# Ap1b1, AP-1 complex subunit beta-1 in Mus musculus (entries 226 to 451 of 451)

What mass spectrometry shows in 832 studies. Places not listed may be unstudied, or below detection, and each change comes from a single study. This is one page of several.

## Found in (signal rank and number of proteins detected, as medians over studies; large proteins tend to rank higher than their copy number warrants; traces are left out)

embryonic stem cells: rank 1200 of 4900 (25 studies, middle half 890 to 1400)
C2C12 cells: rank 1300 of 6100 (2 studies, 1200 to 1400)
cancer-associated fibroblasts: rank 1200 of 5500 (1 study)
RAW264.7 cells: rank 1000 of 3800 (4 studies, 740 to 1300)
rectus femoris muscle: rank 870 of 2700 (1 study)
intestine: rank 1300 of 6000 (4 studies, 350 to 1600)
small mesenteric artery: rank 560 of 1100 (1 study)
ovary: rank 1400 of 6900 (2 studies, 1400 to 1500)
urine: rank 780 of 2000 (1 study)
neural progenitor cells: rank 840 of 2400 (3 studies, 330 to 920)
synovial fluid: rank 770 of 2000 (1 study)
colon enterocytes: rank 680 of 1500 (1 study)
cardiac outflow tract: rank 1400 of 6200 (1 study)
aorta: rank 1100 of 4000 (4 studies, 1000 to 1600)
bone marrow-derived dendritic cells: rank 950 of 2900 (2 studies, 920 to 980)
tenocytes: rank 1400 of 6200 (1 study)
cornea: rank 560 of 1000 (2 studies, 440 to 690)
ML-1 cells: rank 1500 of 7000 (1 study)
cerebral microvessels: rank 860 of 2300 (1 study)
activated splenocytes: rank 1300 of 5000 (1 study)
tail tendon: rank 870 of 2300 (1 study)
suprachiasmatic nucleus: rank 700 of 1500 (1 study)
mesangial cells: rank 1100 of 3500 (1 study)
embryonic fibroblasts: rank 1200 of 4500 (24 studies, middle half 900 to 1400)
bone marrow neutrophils: rank 1200 of 4000 (3 studies, 1000 to 1500)
bone marrow pro/pre-B cells: rank 1200 of 4200 (1 study)
calvarial osteoblasts: rank 1300 of 4800 (1 study)
epididymal white adipose tissue: rank 1200 of 4600 (4 studies, 590 to 1700)
bone marrow-derived dendritic cells (Mus musculus with Murine coronavirus): rank 930 of 2600 (1 study)
sperm: rank 1200 of 4200 (3 studies, 870 to 1600)
intestinal crypts: rank 1100 of 3800 (2 studies, 440 to 1800)
nucleus pulposus: rank 1200 of 4300 (1 study)
intestinal organoids: rank 1300 of 4600 (3 studies, 440 to 1300)
colonic mucus: rank 730 of 1500 (1 study)
pre-B cells: rank 1000 of 3000 (2 studies, 900 to 1200)
lung tumor: rank 1300 of 5000 (2 studies, 840 to 1800)
retinal progenitor cells: rank 1300 of 4700 (1 study)
bone marrow stromal cells: rank 540 of 800 (1 study)
bone marrow-derived macrophages (Mus musculus with Mycobacterium avium): rank 900 of 2100 (1 study)
activated T cells: rank 930 of 2300 (1 study)
hematopoietic progenitor cells: rank 1600 of 6600 (1 study)
CGR8 cells: rank 1500 of 6000 (1 study)
NIH-3T3 cells: rank 1300 of 4600 (8 studies, middle half 860 to 1600)
kidney (Mus musculus with Mouse kidney parvovirus): rank 920 of 2100 (1 study)
kidney medullary cells: rank 1300 of 4200 (1 study)
quadriceps muscle: rank 1300 of 4000 (3 studies, 1000 to 2300)
heart: rank 1200 of 3600 (29 studies, middle half 760 to 1600)
colon crypt stem cells: rank 820 of 1600 (1 study)
colon absorptive progenitor cells: rank 840 of 1600 (1 study)
middle cerebral artery: rank 690 of 1100 (1 study)
muscle stem cells: rank 1600 of 5900 (2 studies, 1400 to 1800)
EpH4 cells: rank 910 of 1800 (1 study)
hippocampal neurons: rank 1900 of 8000 (1 study)
lung adenocarcinoma cells: rank 1600 of 5500 (1 study)
blood basophils: rank 1300 of 3700 (1 study)
diaphragm: rank 1700 of 6100 (1 study)
lineage-negative bone marrow cells: rank 1400 of 4000 (1 study)
abscess interface (Mus musculus with Staphylococcus aureus): rank 1000 of 2200 (1 study)
back skin dermis: rank 970 of 1900 (1 study)
reprogrammed hepatocytes: rank 1400 of 3800 (1 study)
immortalized bone marrow-derived macrophages: rank 1500 of 4400 (3 studies, 710 to 2700)
skin: rank 1200 of 2600 (4 studies, 910 to 1200)
monocytic MDSCs: rank 980 of 1900 (1 study)
Pfa1 cells: rank 1500 of 4100 (1 study)
GT1-7 cells: rank 1400 of 3700 (1 study)
splenic CD4+ T cells: rank 960 of 1700 (1 study)
C2C12 myotubes: rank 1400 of 3700 (4 studies, 940 to 1700)
ear dermis: rank 1000 of 2000 (1 study)
C2C12 myoblasts: rank 980 of 1700 (1 study)
Hepa 1-6 cells: rank 1900 of 6100 (2 studies, 1200 to 2500)
astrocytes: rank 2000 of 6800 (2 studies, 1600 to 2400)
Y1 cells: rank 1400 of 3400 (1 study)
RAW264.7 cells (Mus musculus with Streptococcus suis): rank 1300 of 2800 (1 study)
soleus muscle: rank 1500 of 3800 (4 studies, 850 to 1700)
primary myoblasts: rank 1800 of 5000 (2 studies, 1500 to 2100)
Pfa1 embryonic fibroblasts: rank 1100 of 1900 (1 study)
mast cells: rank 2100 of 6600 (1 study)
RIL-175 cells: rank 1100 of 1900 (1 study)
osteoclasts: rank 1500 of 3400 (1 study)
MPC3 cells: rank 1300 of 2500 (1 study)
gastrocnemius muscle: rank 1800 of 4700 (2 studies, 1800 to 1900)
tibialis anterior muscle: rank 1500 of 3000 (1 study)
NSC-34 cells: rank 2200 of 6300 (1 study)
TtT/GF cells: rank 1200 of 2000 (1 study)
pancreatic cancer cells: rank 2300 of 7100 (1 study)
flexor digitorum brevis muscle: rank 1100 of 1700 (1 study)
muscle satellite cells: rank 1400 of 2700 (1 study)
aortic root: rank 1400 of 2400 (1 study)
MH22a cells: rank 2200 of 6300 (1 study)
kidney cortex: rank 1200 of 1800 (1 study)
cerebrospinal fluid: rank 1300 of 2100 (2 studies, 1100 to 1400)
cortical astrocytes: rank 1800 of 3900 (2 studies, 720 to 2800)
cardiac endothelial cells: rank 1300 of 2100 (1 study)
mammary tumor cells: rank 1500 of 2700 (1 study)
superior mesenteric artery: rank 1400 of 2400 (1 study)
blood plasma: rank 1400 of 2400 (1 study)
liver-recruited macrophages: rank 2100 of 4600 (1 study)
pulmonary artery smooth muscle cells: rank 1500 of 2200 (1 study)
mammary xenograft tumor (Homo sapiens with Mus musculus): rank 2900 of 8100 (1 study)
E0771 cells: rank 2500 of 6000 (1 study)
KPK cells: rank 2000 of 3700 (1 study)
N9 microglia: rank 2900 of 6300 (1 study)
KP-1 cells: rank 2300 of 3600 (1 study)
activated CD4+ T cells: rank 2800 of 4400 (1 study)
bone marrow inflammatory monocytes: rank 4000 of 6700 (1 study)

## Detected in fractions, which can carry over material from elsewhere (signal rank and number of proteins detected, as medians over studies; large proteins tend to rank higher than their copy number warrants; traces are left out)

hippocampus, cytosol: rank 240 of 7800 (1 study)
cerebral cortex, synaptic fraction: rank 120 of 1700 (1 study)
striatum, synaptosomes: rank 270 of 7800 (1 study)
cerebral cortex, cytosol: rank 300 of 8200 (1 study)
brain endothelial cells, extracellular vesicles: rank 240 of 4900 (1 study)
inferior colliculus, synaptosome-enriched P2 fraction: rank 250 of 4700 (1 study)
retina photoreceptor segments, photoreceptor segments: rank 210 of 3000 (1 study)
retina outer nuclear layer, outer nuclear layer: rank 240 of 3200 (1 study)
cerebral cortex, synaptosomes: rank 380 of 8100 (1 study)
brain, synaptic vesicles: rank 240 of 3100 (1 study)
gonadal white adipocytes, culture medium: rank 370 of 6900 (1 study)
forebrain excitatory neurons, nucleus: rank 220 of 2100 (1 study)
brain, membranes: rank 300 of 3700 (4 studies, 290 to 750)
retina, membranes: rank 260 of 2600 (2 studies, 220 to 290)
liver, cytoplasm: rank 430 of 6600 (1 study)
cerebral cortex, synaptoneurosomes: rank 430 of 5500 (2 studies, 390 to 480)
cortical neuron neurites, neurites: rank 410 of 4500 (1 study)
hippocampus, P2 membrane fraction: rank 340 of 2900 (1 study)
hippocampus, synaptosomes: rank 420 of 4000 (4 studies, 380 to 450)
hippocampus, FACS-sorted mossy fiber synaptosomes: rank 330 of 2400 (1 study)
COPI vesicles: rank 160 of 560 (1 study)
synaptosomes: rank 390 of 3000 (1 study)
bone marrow, cytoplasm: rank 610 of 7300 (1 study)
brain, mitochondria: rank 380 of 2700 (2 studies, 200 to 560)
T-cell blasts, T-cell immunological synaptosomes: rank 440 of 3300 (1 study)
brown adipose tissue, mitochondria: rank 500 of 4300 (1 study)
brain, synaptoneurosomes: rank 510 of 4300 (1 study)
stem cells, chromatin: rank 530 of 4600 (1 study)
intestinal organoids, mitochondria: rank 410 of 2700 (1 study)
liver, post-nuclear supernatant: rank 490 of 3800 (1 study)
J774 macrophages, light membranes: rank 440 of 3100 (1 study)
striatum synaptosomes, synaptosomes: rank 400 of 2500 (1 study)
Engelbreth-Holm-Swarm sarcoma, extracellular matrix: rank 330 of 1600 (1 study)
cortical cultures, culture medium (Mus musculus with Human alphaherpesvirus 1): rank 420 of 2600 (1 study)
cortical neuron soma, soma: rank 650 of 5800 (1 study)
TKE2 cells, extracellular vesicles: rank 300 of 1200 (1 study)
T-cell blasts, exosomes: rank 510 of 3100 (1 study)
brain, synaptosomes: rank 400 of 1800 (1 study)
gastrocnemius muscle, soluble fraction: rank 620 of 4300 (1 study)
lung, extracellular vesicles: rank 530 of 2600 (1 study)
lung, nuclear extract: rank 900 of 7400 (1 study)
spinal cord, insoluble fraction: rank 640 of 3800 (1 study)
cortical cultures, culture medium: rank 530 of 2500 (1 study)
liver, nuclear extract: rank 860 of 6500 (1 study)
embryonic fibroblasts, membranes: rank 650 of 3700 (1 study)
dermal microvascular endothelial cells, extracellular vesicles: rank 620 of 3300 (1 study)
splenic dendritic cells, plasma membrane: rank 400 of 1400 (1 study)
macrophages, ribosomes: rank 420 of 1400 (1 study)
E0771 LM2 cells, plasma membrane: rank 640 of 3300 (1 study)
cortical neurons, membranes: rank 510 of 1900 (1 study)
brain, nucleus: rank 660 of 3100 (1 study)
SCLC cells, extracellular vesicles: rank 570 of 2300 (1 study)
pancreas, soluble fraction: rank 770 of 4000 (1 study)
primary myoblasts, cytoplasm: rank 760 of 3800 (1 study)
astrocytes, culture medium: rank 740 of 3400 (1 study)
cerebellum, synaptic membranes: rank 710 of 3000 (1 study)
frontal cortex, synaptosomes: rank 710 of 3000 (1 study)
kidney, extracted fraction: rank 640 of 2300 (1 study)
heart, decellularized extracellular matrix: rank 690 of 2600 (1 study)
kidney, nuclear extract: rank 1100 of 7200 (1 study)
striatum, synaptic membranes: rank 660 of 2400 (1 study)
GT1-7 cells, light organelle pellet: rank 810 of 3500 (1 study)
GT1-7 cells, mitochondria: rank 810 of 3400 (1 study)
embryonic stem cells, nucleus: rank 900 of 4200 (1 study)
embryonic stem cells, cytosol: rank 810 of 3300 (1 study)
heart, membranes: rank 880 of 3800 (2 studies, 610 to 1100)
MH-S cells, extracellular vesicles: rank 930 of 4300 (1 study)
bone marrow, membranes: rank 1300 of 8500 (1 study)
heart left ventricle, soluble fraction: rank 910 of 3800 (1 study)
brain, extracellular vesicles: rank 820 of 2900 (2 studies, 580 to 1100)
brain, pericentric heterochromatin: rank 810 of 2800 (1 study)
brain microvessels, microvascular fragments: rank 1500 of 9100 (1 study)
C2C12 cells, cytoplasm: rank 1300 of 6900 (1 study)
liver, membranes: rank 970 of 3500 (1 study)
C2C12 cells, nucleus: rank 1700 of 5800 (1 study)

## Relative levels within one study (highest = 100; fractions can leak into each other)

podocytes 100, glomerular endothelial cells 98, mesangial cells 46
brain 100, kidney 59, liver 57
thymus 100, spleen 89, lung 70, kidney 49
brain 100, bone marrow 37, spleen 36, lung 32, down to heart 13
fractions of neural stem cells: cytosol 100, whole 68, nucleus 28
fractions of 4T1 cells: motile vesicles 100, 2800 g pellet 87, large extracellular vesicles 85, blebbisomes 70, down to small extracellular vesicles 46

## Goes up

brain of mice; aged vs postnatal day 25: 1.7x (n=3)
brain of C57BL/6J mice; 4 weeks vs 1 week of age: 1.7x (n=9)
neutrophils differentiated from mouse Hoxb8 cells for 4 days vs mouse Hoxb8 cell-derived progenitors, before differentiation; day 4 neutrophils vs day 0 progenitors, control cells: 1.9x (n=3)
mini-gut organoids grown from mouse Lgr5+ intestinal stem cells in Matrigel; differentiated enterocyte-like state (Wnt inhibition with IWP-2) vs crypt-like state (Wnt stimulation with CHIR99021): 1.8x (n=3)
mini-gut organoids grown in Matrigel from mouse Lgr5+ intestinal stem cells; differentiated (Wnt inhibition, IWP-2) vs crypt-like (Wnt stimulation, CHIR99021): 1.8x (n=3)
liver of BALB/c nude mice; SEKI melanoma xenograft cachexia vs tumour-free controls, females: 1.3x (n=2)
matrix vesicles isolated from extracellular matrix of MC3T3-E1 mouse osteoblast cultures; day 21 vs day 7 of osteogenic differentiation: 1.5x (n=3)
allograft tumors of mouse melanoma cells grown in C57BL/6 mice; Ndufs4 knockout vs non-targeting control: 1.4x (n=4)
oocytes isolated from mouse ovaries; postnatal day 15 vs day 10: 1.6x (n=6)
superior mesenteric artery of 14-week-old mice; smooth muscle-specific LRP1 knockout vs wild type: 1.7x (n=4)

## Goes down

B cells purified from lymph nodes of adult C57BL/6 mice; anti-CD40 + IL-4 (40 h) vs naive: 1.5x (n=3)
B cells purified from lymph nodes of adult C57BL/6 mice; anti-IgM + anti-CD40 + IL-4 (40 h) vs naive: 1.6x (n=3)
B cells purified from lymph nodes of adult C57BL/6 mice; anti-IgM + IL-4 (40 h) vs naive: 1.8x (n=3)
blastocysts from C57BL/6J female x PWK/PhJ male mice, cultured in vitro from 8-cell embryos vs full-grown oocytes of C57BL/6J female mice; blastocyst vs full-grown oocyte: 1.8x (n=2)
C2C12 mouse myotubes; sorafenib vs DMSO: 1.6x (n=3)
CD8+ T cells from wild-type mice; CD3/CD28 stimulation for 48 h vs not stimulated, Foxk1 knockout: 1.7x (n=4)
oocyte-like cells (mini-oocytes) induced in culture from mouse embryonic stem cells vs fully grown oocytes collected from ovaries of mice; 4F mini-oocytes (day 21) vs in vivo fully grown oocytes: 1.8x (n=3)
oocyte-like cells (mini-oocytes) induced in culture from mouse embryonic stem cells vs fully grown oocytes collected from ovaries of mice; 8F mini-oocytes (day 21) vs in vivo fully grown oocytes: 1.7x (n=3)
mouse NIH-3T3 fibroblasts; valinomycin with oleic acid vs valinomycin alone: 1.7x (n=3)

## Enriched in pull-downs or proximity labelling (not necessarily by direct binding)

anti-AP-2 alpha and control IgG immunoprecipitates from cerebellum of 8-week-old wild-type mice; AP-2 alpha immunoprecipitation vs control IgG immunoprecipitation: 66x (n=4)
Cplx4 peptide affinity purifications from detergent extracts of adult mouse retina; wild-type Cplx4 peptide pull-down vs SNARE-binding-deficient mutant Cplx4 peptide pull-down: 2.9x (n=6, technical repeats)
streptavidin pull-downs from ventral midbrain of adult mice with APEX2 expressed in dopaminergic neurons; APEX2 labeling vs APEX2-negative control: 3.6x (n=4)

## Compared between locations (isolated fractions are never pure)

extracellular vesicles from mouse 4T1 breast cancer cells; MoVes vs small EVs: 2.4x higher (n=3)
Mus musculus; isolated brain endothelial cells vs full brain tissue: 2.3x lower (n=4)
Mus musculus synaptic membranes; cerebellum vs hippocampus, males: 2x higher (n=4)
Mus musculus; GFP-positive interneurons vs GFP-negative cells, both from sham mice: 1.8x higher (n=6)
Mus musculus; GFP-positive interneurons vs GFP-negative cells, both sham: 1.6x lower (n=6)
Mus musculus; kidney vs brain: 1.7x lower (n=2)
heart tissue of mice; left atrium vs left ventricle: 1.5x higher (n=3)
Mus musculus; liver vs kidney: 1.5x higher (n=4)
Mus musculus; liver vs brain: 1.8x lower (n=2)
Mus musculus; liver vs brain: 1.6x lower (n=2)
Mus musculus; mesangial cells vs endothelial cells: 2.1x lower (n=5)
mouse neural stem cells; nucleus vs whole cell input: 2.3x lower (n=4)
mouse neural stem cells; nucleus vs cytosol: 3.4x lower (n=4)
Mus musculus; sorted mast cells vs total peritoneal exudate cells: 1.7x higher (n=6)
Mus musculus T-cell blasts; TIS vs parental cell lysate: 1.6x higher (n=3)
Mus musculus T-cell blasts; exosomes vs parental cell lysate: 2x higher (n=3)
Mus musculus T-cell blasts; TIS vs parental cell lysate: 2.3x higher (n=3)
Mus musculus T-cell blasts; exosomes vs parental cell lysate: 3.1x higher (n=3)